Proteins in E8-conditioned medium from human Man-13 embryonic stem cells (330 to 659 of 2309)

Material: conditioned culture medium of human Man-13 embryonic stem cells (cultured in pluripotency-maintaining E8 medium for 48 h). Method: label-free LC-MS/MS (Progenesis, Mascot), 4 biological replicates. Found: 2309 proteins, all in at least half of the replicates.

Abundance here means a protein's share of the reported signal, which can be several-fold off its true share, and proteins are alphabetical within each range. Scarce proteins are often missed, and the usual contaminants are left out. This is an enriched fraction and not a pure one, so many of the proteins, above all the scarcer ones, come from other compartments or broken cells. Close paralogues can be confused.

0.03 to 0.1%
gene_name	protein_id	known_location
A0A109NGN6	A0A109NGN6	
AARS1	P49588	cytoplasm and nucleus
ACTN3	Q08043	
ADAM10	C9J9B4	
AEBP1	Q8IUX7	secreted and cytoplasm
AKR1B1	E9PCX2	
ALDOC	P09972	
ANXA1	P04083	nucleus and cytoplasm
ARF1	F8WDB3	
ATP6V1B2	P21281	apical cell membrane and melanosome
B2RAF9	B2RAF9	
B2RBC8	B2RBC8	
B2RCP7	B2RCP7	
B3GNT7	Q8NFL0	Golgi
B3KQW5	B3KQW5	
B4DJD3	B4DJD3	
B4DWA8	B4DWA8	
BCAM	A0A087WXM8	
BCAT1	A0A087WYF2	
C1QBP	Q07021	mitochondrion and nucleus
C1S	F8WCZ6	
C9J3C1	C9J3C1	
CACYBP	A0A024R904	
CAND1	Q86VP6	cytoplasm and nucleus
CAP1	Q01518	cell membrane
CAPRIN1	Q14444	cytoplasm and cytoplasmic ribonucleoprotein granule
CAPZA1	A8K0T9	
CCDC83	H0YDV3	
CCT4	P50991	cytoplasm and melanosome
CCT7	Q99832	cytoplasm
CDC37	A1L0W4	
CIT	O14578	cytoplasm
CLTC	A0A087WVQ6	
COL4A1	P02462	secreted and extracellular space
CTSD	P07339	lysosome and melanosome
CYCS	P99999	mitochondrion
DKFZp781G125	Q68CP7	
EIF3A	Q14152	cytoplasm
EIF3I	Q13347	cytoplasm
EIF4A1	P60842	cytoplasm and perinuclear region
EPCAM	P16422	lateral cell membrane and cell junction
EPHA1	P21709	cell membrane
ERP44	Q9BS26	endoplasmic reticulum
ERP70	A0A090N8Y2	
ESPNL	Q6ZVH7	cell projection and stereocilium
FDPS	P14324	cytoplasm
FGF2	A0A087WUF6	
FKBP1A	P62942	cytoplasm and cytosol
FUCA2	Q9BTY2	secreted
G3BP1	Q13283	cytoplasm and cytosol
GAA	A0A024R8Q1	
GALNT2	Q10471	Golgi and secreted
GARS1	P41250	cytoplasm and cell projection
GLRX3	O76003	cytoplasm and cytosol
GM2A	P17900	lysosome
GOT1	P17174	cytoplasm
H2AC1/H2AC21	Q96QV6	nucleus and chromosome
H2BC4/H2BC1/H2BC3/…	P62807	nucleus and chromosome
HAPLN1	P10915	secreted and extracellular space
HDGF	P51858	nucleus and cytoplasm
HEL-S-276	A0A0K0K1K4	
HGS	A0A0S2Z4Q4	
HMGCS1	D6RIW1	
HNRNPK	P61978	cytoplasm and nucleus
HSP90AB4P	Q58FF6	cytoplasm
HSP90B1/HSP90B2P	P14625	endoplasmic reticulum and sarcoplasmic reticulum lumen
HSPA1A	P0DMV8	cytoplasm and nucleus
HSPE1	P61604	mitochondrion
ILF3	K7EJ09	
K7ELN9	K7ELN9	
KPNA2	P52292	cytoplasm and nucleus
KPNB1	Q14974	cytoplasm and nucleus
KRT8	P05787	cytoplasm and nucleus
LGMN	Q99538	lysosome
LYZ	A0A0B4J259	
MACF1	H3BPE1	
MAN2A1	Q16706	Golgi
MARCKSL1	P49006	cytoplasm and cytoskeleton
MDH2	A0A024R4K3	
MEGF10	Q96KG7	cell membrane and cell projection
MTPN	P58546	cytoplasm and nucleus
NACA	E9PAV3	cytoplasm and nucleus
NDUFA3	H7C2R1	
NELL2	F8VRQ0	
NFASC	O94856	cell membrane and cell junction
NPEPPS/NPEPPSL1	P55786	cytoplasm and cytosol
NPTX2	P47972	secreted
NUCKS1	Q9H1E3	nucleus and chromosome
PABPC1L	Q4VXU2	cytoplasm
PAICS	D6RF62	
PAN2	Q504Q3	cytoplasm and p-body
PITPNA	Q00169	cytoplasm and nucleus
PLAA	Q9Y263	nucleus and cytoplasm
PNN	Q9H307	nucleus and cell junction
PPA1/PPA2	Q15181	cytoplasm
PPP2R1A	P30153	cytoplasm and nucleus
PSMA5	P28066	cytoplasm and nucleus
PTGES3	B4DDC6	
PTK7	Q13308	membrane and cell junction
PTPRF	P10586	membrane
PYGB	P11216	
RBBP4	Q09028	nucleus and chromosome
ROBO2	Q9HCK4	membrane
RPL5	A2RUM7	
RPS7	P62081	cytoplasm and cytoskeleton
SDF4	G3V1E2	
SEMA7A	O75326	cell membrane
SEPHS1	P49903	cell membrane and nucleus
SERPINI1	A0A0S2Z455	
SFPQ	P23246	nucleus and cytoplasm
SSB	P05455	nucleus
STMN1	P16949	cytoplasm and cytoskeleton
TARS3	A2RTX5	cytoplasm and nucleus
TCP1	P17987	cytoplasm and cytosol
TDGF1	A0A024R2Z5	
TNFRSF8	P28908	cell membrane and cytoplasm
TPM3	P06753	cytoplasm and cytoskeleton
TPM4	P67936	cytoplasm and cytoskeleton
TRIM28	Q13263	nucleus
TUBA1B/TUBA4A/TUBA4B/…	P68363	cytoplasm and cytoskeleton
TUBA1C	Q9BQE3	cytoplasm and cytoskeleton
TUBB1	Q9H4B7	cytoplasm and cytoskeleton
U2AF2	P26368	nucleus
UBE1	Q5JRR9	
UBQLN4	Q9NRR5	nucleus and cytoplasm
XRCC5	P13010	nucleus and nucleolus
ZNF263	D3DUC1	
ZPR1	O75312	nucleus and nucleolus

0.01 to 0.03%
gene_name	accession	known_location
A0A068F4C8	A0A068F4C8	
ACLY	K7ESG8	
ACOT7	O00154	cytoplasm and cytosol
ADAMTS4	O75173	secreted and extracellular space
AGGF1	A0JLT8	
AGRN	O00468	secreted and extracellular space
AHSA1	O95433	cytoplasm and cytosol
ALDOB	P05062	cytoplasm and cytosol
ALPL	B1ANL0	
ANXA2P2	A6NMY6	secreted and extracellular space
AP2B1	P63010	cell membrane and membrane
APEH	F8WEH5	
API5	Q9BZZ5	nucleus and cytoplasm
ARF3	B4DN70	
ARID1A	A0A0S2Q0B1	
ATP1A1/ATP4A	P05023	cell membrane and basolateral cell membrane
B4DDE4	B4DDE4	
B4DSE8	B4DSE8	
B4DTA5	B4DTA5	
B4DTF6	B4DTF6	
B7Z1I9	B7Z1I9	
B7Z2C5	B7Z2C5	
BLMH	Q13867	cytoplasm and cytoplasmic granule
BTD	P43251	secreted and extracellular space
C1R	P00736	secreted and cell surface
C1RL	Q9NZP8	secreted
C9JAB0	C9JAB0	
C9JQS6	C9JQS6	
C9JVG0	C9JVG0	
CANX	P27824	endoplasmic reticulum and mitochondrion
CAPZA2	P47755	
CAPZB	P47756	cytoplasm and cytoskeleton
CBR1	P16152	cytoplasm
CBX1	Q9Y654	
CBX3	Q13185	nucleus
CBX5	P45973	nucleus and chromosome
CCT5	P48643	cytoplasm and cytoskeleton
CCT6A	A1JUI8	
CD133	A0A0A0N0M1	
CEP55	H0Y432	
CFI	P05156	secreted and extracellular space
CLASP2	O75122	cytoplasm and cytoskeleton
CLEC2D	A0A024RAP1	
CNN2	Q99439	
CNN3	Q15417	
COL14A1	Q05707	secreted and extracellular space
COL6A2	P12110	secreted and extracellular space
CPPED1	Q9BRF8	cytoplasm
CRABP2	P29373	cytoplasm and endoplasmic reticulum
CRMP1	Q14194	cytoplasm and cytoskeleton
CSTB	P04080	cytoplasm and nucleus
CYR61	A0A087WVM3	
DBI	B8ZWD8	
DBN1	Q16643	cytoplasm and cell projection
DDR1	A0A0G2JHK4	
DDX46	A0A0C4DG89	
DKFZp686K03196	Q6N095	
DNAJB11	Q9UBS4	endoplasmic reticulum
DNAJC8	O75937	nucleus
DSP	P15924	cell junction and desmosome
EIF1AX/EIF1AY	P47813	cytoplasm
EIF3S9	C9JQN7	
ENOPH1	A0A087WTH0	
ENPP2	E7EUF1	
EPB41L2	O43491	cytoplasm and cytoskeleton
ERVMER34-1	Q9H9K5	cell membrane and secreted
ETF1	P62495	cytoplasm
FGF19	O95750	secreted
FGFBP3	Q8TAT2	secreted
FREM2	Q5SZK8	cell membrane
FUBP1	Q96AE4	nucleus
FUS	P35637	nucleus
FZD7/FZD2	O75084	cell membrane and endosome membrane
G3V2H3	G3V2H3	
GART	P22102	
GDI1	P31150	cytoplasm and Golgi
GGH	Q92820	secreted and extracellular space
GLOD4	I3L1F4	
GNAQ	B1AM21	
GNPDA1/GNPDA2	P46926	cytoplasm
GPC1	P35052	cell membrane and endosome
GPX3	E5RG32	
H3C1/H3-4/H3C15	P68431	nucleus and chromosome
H7C543	H7C543	
hCG_1991735	A0A0J9YXZ5	
hCG_24487	A4D1R5	
hCG_37498	A0A024R3V9	
HEL-S-107	V9HW71	
HMGB2	P26583	nucleus and chromosome
HN1	HN1_HUMAN	
HNRNPA3	P51991	nucleus
HNRNPDL	O14979	nucleus and cytoplasm
HNRPK	Q5T6W2	
HSPH1	Q92598	cytoplasm
IDI1	Q13907	peroxisome
IGFBP6	P24592	secreted
IGSF1	Q8N6C5	membrane and secreted
ISYNA1	Q9NPH2	cytoplasm
ITM2B	Q9Y287	Golgi and cell membrane
KARS1	Q15046	cytoplasm and cytosol
KHDRBS1	Q07666	nucleus and cytoplasm
KNS2	Q7RTQ1	
LECT1	E9PKI9	
LMNB1	P20700	nucleus
LSR	Q86X29	cell membrane and cell junction
MAP1B	A5D6X1	
MAP4	E7EVA0	
MARCKS	A0A087WZH7	
MAT2A	P31153	
MATR3	A0A0R4J2E8	
MINPP1	Q9UNW1	endoplasmic reticulum and secreted
MYH11	P35749	melanosome
MYH14	Q7Z406	
NAP1L4	Q99733	nucleus and cytoplasm
NARS1	O43776	cytoplasm
NID1	P14543	secreted and extracellular space
NUDT5	Q9UKK9	nucleus
OGFOD1	Q8N543	cytoplasm and nucleus
OLFM2	O95897	secreted and synapse
PAM	P19021	cytoplasmic vesicle and secretory vesicle membrane
PDIA3	H7BZJ3	
PDLIM1	O00151	cytoplasm and cytoskeleton
PHGDH	O43175	
PLA2G3	Q9NZ20	secreted and cell membrane
PLAU	B4DNJ4	
PLS3	P13797	cytoplasm
PPP1R14B	A0A024R563	
PPP2CA/PPP2CB	P67775	cytoplasm and nucleus
PPP4C	P60510	cytoplasm and nucleus
PPP5C	A8MU39	
PPT1	P50897	lysosome and secreted
PRKCSH	A0A0C4DGP4	
PRRC2C	Q9Y520	cytoplasm and stress granule
PSMA3	P25788	cytoplasm and nucleus
PSMB3	A0A087WXQ8	
PSMB4	P28070	cytoplasm and nucleus
PSMB7	Q6IBT1	
PSMC5	P62195	cytoplasm and nucleus
PVRL1	Q6SYC2	
RAB11B/RAB11A	Q15907	recycling endosome membrane and cytoplasmic vesicle
RBM	Q13380	
RBM8	A0A023T787	
RDX	P35241	cell membrane and cytoplasm
RPL10L	Q96L21	cytoplasm
RPL15	E7EX53	
RPL19	J3KTE4	
RPL24	C9JNW5	
RPL30	A0A0B4J213	
RPL31	B7Z4C8	
RPL9	P32969	cytoplasm
RPLP0P6	Q8NHW5	
RPS11	P62280	cytoplasm and nucleus
RPS16	P62249	cytoplasm and nucleus
RPS17	P08708	cytoplasm and nucleus
RPS19	B0ZBD0	
RPS23	A8K517	
RPS24	A0A087WUS0	
RPS28	B2R4R9	
RPS3	P23396	cytoplasm and nucleus
RPS4Y1	P22090	
RPS5	M0QZN2	
RPS6	A2A3R6	
RRBP1	A0A087WU26	
S100A10	Q6FGE5	
SALL2	Q9Y467	nucleus
SEMA4B	Q9NPR2	membrane
SERPINE1	B7Z1D9	
SERPINE2	C9JN98	
SERPINH1	E9PKH2	
SF1	C9J792	
SF3A1	H7C1L2	
SF3B2	Q13435	nucleus
SF3B4	Q15427	nucleus
SKP1	P63208	
SLC2A3/SLC2A14	P11169	cell membrane and perikaryon
SNRPD2	P62316	cytoplasm and cytosol
SNRPD3	P62318	cytoplasm and cytosol
SPIRE1	Q08AE8	cytoplasm and cytoskeleton
SPTBN1	B4DIF8	
SRPK1	A0A024RCU9	
SRRM2	Q9UQ35	nucleus
SRSF1	Q07955	cytoplasm and nucleus
STRAP	Q9Y3F4	cytoplasm and nucleus
SUB1	P53999	nucleus
SYNCRIP	B7Z645	
TBC1D8B	Q0IIM8	cytoplasm and cytosol
TBCA	O75347	cytoplasm and cytoskeleton
THBS1	A0PJG0	
THBS2	P35442	
TIPRL	O75663	cytoplasm
TUBB2A	Q13885	cytoplasm and cytoskeleton
TXLNG	Q9NUQ3	nucleus and cytoplasm
TXNL1	O43396	cytoplasm and nucleus
UBE2N/UBE2NL	P61088	nucleus and cytoplasm
VAT1	K7EM19	
VAV2	P52735	
VIM/PRPH	P08670	cytoplasm and cytoskeleton
VSNL1	P62760	
WARS	G3V3H8	
XPO1	O14980	cytoplasm and nucleus
XRCC6	B1AHC9	
ZC3H4	Q9UPT8	chromosome